Title: Mdc1 (Mediator of DNA damage checkpoint protein 1) in Mus musculus [Q5PSV9] (entries 1 to 154 of 309)

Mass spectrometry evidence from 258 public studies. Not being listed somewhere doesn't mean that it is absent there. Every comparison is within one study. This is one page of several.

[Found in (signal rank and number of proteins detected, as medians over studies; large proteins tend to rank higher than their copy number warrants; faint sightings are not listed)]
• round spermatids	no. 530 of 6100 (2 studies, 220 to 840)
• spermatocytes	no. 720 of 7000 (1 study)
• ML-1 cells	no. 1000 of 7000 (1 study)
• B16-F10 cells	no. 1100 of 7400 (1 study)
• blood progenitor cells	no. 1200 of 8300 (1 study)
• mini-oocytes	no. 1100 of 6000 (1 study)
• testis	no. 1100 of 5500 (8 studies, middle half 560 to 1200)
• Th17 cells	no. 1100 of 6000 (1 study)
• spinal cord neural stem cells	no. 1100 of 5400 (1 study)
• lymph node T cells	no. 1400 of 7000 (1 study)
• embryo head	no. 1500 of 7400 (1 study)
• Neuro-2a cells	no. 1500 of 6900 (3 studies, 1100 to 2600)
• MH22a cells	no. 1400 of 6300 (1 study)
• E0771 cells	no. 1400 of 6000 (1 study)
• AML cells	no. 1400 of 5600 (1 study)
• lung tumor	no. 1300 of 4400 (1 study)
• Pfa1 embryonic fibroblasts	no. 1000 of 2800 (1 study)
• lung adenocarcinoma cells	no. 1500 of 5500 (1 study)
• activated B cells	no. 1800 of 7800 (2 studies, 1600 to 2000)
• CGR8 cells	no. 1600 of 6000 (1 study)
• B cells	no. 1700 of 6800 (2 studies, 1700 to 1800)
• preMegE bone marrow progenitors	no. 1400 of 4200 (1 study)
• neuroblastoma tumor	no. 1900 of 8200 (2 studies, 1700 to 2100)
• embryonic stem cells	no. 1500 of 5000 (23 studies, middle half 1200 to 2000)
• MIN6 cells	no. 2000 of 8300 (1 study)
• retinal progenitor cells	no. 1500 of 4700 (1 study)
• mast cells	no. 1800 of 6600 (1 study)
• Hoxb8 progenitor cells	no. 1600 of 4800 (1 study)
• pluripotent stem cells	no. 1900 of 7000 (1 study)
• posterior presomitic mesoderm	no. 2000 of 7400 (1 study)
• anterior presomitic mesoderm	no. 2000 of 7500 (1 study)
• spleen B cells	no. 1800 of 5900 (2 studies, 1700 to 1900)
• somites	no. 2100 of 7500 (1 study)
• head	no. 1900 of 5800 (1 study)
• fibroblasts	no. 2000 of 6400 (2 studies, 850 to 3100)
• Pfa1 cells	no. 1600 of 4100 (1 study)
• bone marrow monocytes	no. 1600 of 4100 (1 study)
• NIH-3T3 cells	no. 1900 of 5300 (6 studies, 1100 to 2100)
• lineage-negative bone marrow cells	no. 1600 of 4000 (1 study)
• preCFU-E bone marrow progenitors	no. 1700 of 4400 (1 study)
• spermatogonia	no. 2000 of 5900 (2 studies, 1300 to 2700)
• GT1-7 cells	no. 1700 of 4200 (1 study)
• hepatoma cells	no. 2500 of 8600 (1 study)
• gastruloids	no. 1900 of 5000 (1 study)
• MEF cells	no. 2000 of 5100 (1 study)
• Ba/F3 cells	no. 2000 of 5300 (2 studies, 1900 to 2100)
• CLU177 cells	no. 1800 of 4100 (1 study)
• naive CD8+ T cells	no. 1900 of 4700 (2 studies, 1900 to 2000)
• mIMCD-3 cells	no. 2000 of 5100 (2 studies, 710 to 3300)
• cortical neurons (Mus musculus with West Nile virus)	no. 2000 of 4800 (1 study)
• activated splenocytes	no. 2000 of 5000 (1 study)
• T cells	no. 2400 of 6800 (2 studies, 2200 to 2600)
• Th2 cells	no. 2500 of 7200 (2 studies, 1500 to 3400)
• cytotoxic T cells	no. 2400 of 6600 (5 studies, 2100 to 2700)
• B16 cells	no. 2200 of 5600 (1 study)
• kidney medullary cells	no. 1900 of 4200 (1 study)
• tenocytes	no. 2400 of 6200 (1 study)
• embryo	no. 2300 of 5700 (1 study)
• MutuDC cells	no. 2400 of 6400 (1 study)
• bone marrow pro/pre-B cells	no. 2000 of 4200 (1 study)
• natural killer cells	no. 2100 of 4600 (1 study)
• LLC cells	no. 2300 of 5500 (1 study)
• CD8+ T cells	no. 2600 of 6800 (10 studies, middle half 1900 to 3300)
• embryonic fibroblasts	no. 2500 of 6400 (16 studies, middle half 1700 to 3100)
• leukemia stem cells	no. 2500 of 6100 (2 studies, 2100 to 2800)
• cardiac outflow tract	no. 2500 of 6200 (1 study)
• neural stem cells	no. 2000 of 4000 (3 studies, 1600 to 5200)
• neocortex	no. 2300 of 5100 (1 study)
• KPK cells	no. 2000 of 3700 (1 study)
• muscle stem cells	no. 2700 of 6900 (1 study)
• activated CD4+ T cells	no. 2300 of 4600 (2 studies, 2200 to 2300)
• naive CD4+ T cells	no. 2200 of 4200 (2 studies, 2000 to 2300)
• KP-1 cells	no. 2000 of 3600 (1 study)
• ovary	no. 3000 of 7900 (1 study)
• Hoxb8-FL cells	no. 1800 of 2600 (1 study)
• CD4+ T cells	no. 2900 of 7100 (7 studies, 2300 to 3800)
• bEnd.3 cells	no. 2600 of 5600 (1 study)
• Y1 cells	no. 2100 of 3400 (1 study)
• thymus	no. 3100 of 7900 (2 studies, 3100 to 3200)
• glomerulus	no. 3100 of 7200 (2 studies, 3000 to 3100)
• J774A.1 cells	no. 2800 of 5900 (1 study)
• induced regulatory T cells	no. 2300 of 3800 (1 study)
• blastocyst	no. 2700 of 5100 (2 studies, 2600 to 2700)
• γδT17 cells	no. 3000 of 6100 (1 study)
• AML12 cells	no. 2900 of 5600 (2 studies, 1900 to 3800)
• BV-2 cells	no. 3000 of 6200 (3 studies, 1200 to 4600)
• RAW264.7 cells	no. 2800 of 5300 (3 studies, 2800 to 4000)
• intestinal crypts	no. 2400 of 3800 (2 studies, 2300 to 2500)
• IMG microglial cells	no. 3500 of 7700 (2 studies, 3000 to 3900)
• colon epithelium (Mus musculus with Citrobacter rodentium)	no. 3200 of 6300 (1 study)
• full-grown oocytes	no. 2500 of 3800 (2 studies, 2200 to 2700)
• bone marrow-derived macrophages	no. 3400 of 7100 (4 studies, 2200 to 4900)
• pelvis	no. 3100 of 6100 (1 study)
• primary myoblasts	no. 2900 of 5000 (2 studies, 2500 to 3200)
• microglia	no. 3400 of 7000 (5 studies, 3300 to 6100)
• pancreatic cancer cells	no. 3500 of 7100 (1 study)
• femur	no. 3300 of 6200 (1 study)
• inhibitory forebrain neurons	no. 2600 of 3800 (1 study)
• glomeruli	no. 4200 of 9700 (1 study)
• immortalized bone marrow-derived macrophages	no. 3200 of 5700 (2 studies, 3100 to 3400)
• pancreatic cancer organoids	no. 3100 of 5100 (1 study)
• liver endothelial cells	no. 2800 of 4100 (1 study)
• spleen	no. 3900 of 7800 (8 studies, middle half 3000 to 4500)
• NSC-34 cells	no. 3500 of 6300 (1 study)
• Hepa 1-6 cells	no. 3900 of 7800 (1 study)
• spinal cord stem cell cultures	no. 3100 of 4900 (1 study)
• bone marrow	no. 3900 of 7600 (2 studies)
• intestinal organoids	no. 3300 of 5300 (2 studies, 2400 to 4100)
• hematopoietic progenitor cells	no. 3600 of 6600 (1 study)
• lung	no. 4200 of 8400 (5 studies, 2800 to 5900)
• C2C12 cells	no. 3900 of 7200 (1 study)
• late 1-cell embryo	no. 3300 of 5200 (2 studies, 3300 to 3400)
• primary neurons	no. 4400 of 9200 (1 study)
• cortical neurons	no. 3500 of 5800 (4 studies, 2100 to 5200)
• forearm bone	no. 3700 of 6400 (1 study)
• BMA3.1A7 cells	no. 3500 of 5500 (1 study)
• MII oocytes	no. 3400 of 5200 (2 studies, 3300 to 3600)
• marginal zone B cells	no. 3300 of 4900 (1 study)
• splenic marginal zone B cells	no. 3300 of 4900 (1 study)
• colon epithelial cells	no. 4000 of 6800 (3 studies, 1600 to 4400)
• liver sinusoidal endothelial cells	no. 3900 of 6500 (1 study)
• pancreatic islets	no. 4400 of 8500 (2 studies, 4400 to 4500)
• bone marrow inflammatory monocytes	no. 4000 of 6700 (1 study)
• intestine	no. 4400 of 7800 (2 studies, 3200 to 5600)
• LM3 cells	no. 3800 of 5800 (1 study)
• diaphragm	no. 4000 of 6100 (1 study)
• N9 microglia	no. 4100 of 6300 (1 study)
• cancer-associated fibroblasts	no. 3800 of 5500 (1 study)
• intestinal epithelial cells	no. 4600 of 7300 (1 study)
• liver	no. 4800 of 7900 (6 studies, 3400 to 6000)
• forebrain	no. 4900 of 7600 (1 study)
• kidney	no. 6000 of 9400 (2 studies, 5200 to 6900)
• spinal cord macrophages	no. 5700 of 8400 (1 study)
• colon	no. 6000 of 8800 (1 study)
• brain	no. 6800 of 9900 (1 study)

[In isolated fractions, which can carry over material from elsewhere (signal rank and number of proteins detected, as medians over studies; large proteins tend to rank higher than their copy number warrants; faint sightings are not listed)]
• pachytene/diplotene/diakinesis spermatocytes, chromatin	no. 120 of 2000 (1 study)
• embryonic stem cells, nuclear extract	no. 200 of 3200 (2 studies, 150 to 260)
• embryonic fibroblasts, chromatin gradient fraction 4	no. 160 of 1900 (1 study)
• embryonic fibroblasts, chromatin gradient fraction 5	no. 92 of 570 (1 study)
• embryonic stem cells, chromatin	no. 370 of 3400 (6 studies, 320 to 880)
• leptotene/zygotene spermatocytes, chromatin	no. 270 of 1700 (1 study)
• early differentiated embryonic stem cells, chromatin	no. 440 of 4200 (1 study)
• embryonic stem cells, nucleus	no. 470 of 4200 (3 studies, 320 to 730)
• pluripotent stem cells, chromatin	no. 560 of 5600 (1 study)
• epiblast stem cells, chromatin	no. 510 of 4000 (1 study)
• C2C12 cells, nucleus	no. 1100 of 5800 (1 study)
• embryonic stem cells, mitotic chromosomes	no. 840 of 3100 (1 study)
• bone marrow, cytoplasm	no. 2000 of 7300 (1 study)

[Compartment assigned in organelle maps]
• nuclear chromatin	E14TG2a cells
• chromatin	E14TG2a cells

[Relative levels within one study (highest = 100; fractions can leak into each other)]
• microglia 100, BV-2 cells 41, cultured microglia 7
• fractions of neural stem cells: nucleus 100, whole 5, cytosol 4

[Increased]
• Compound 27 Elovl1 inhibitor (5 days) vs vehicle, in cytoplasmic fraction of bone marrow cells from INR leukemic mice co-cultured with bone marrow endothelial cells: 1.6x (n=3)
• Candida albicans infection (5 days) vs PBS injection, in flow-sorted bone marrow neutrophils of adult mice: 4.2x (n=3)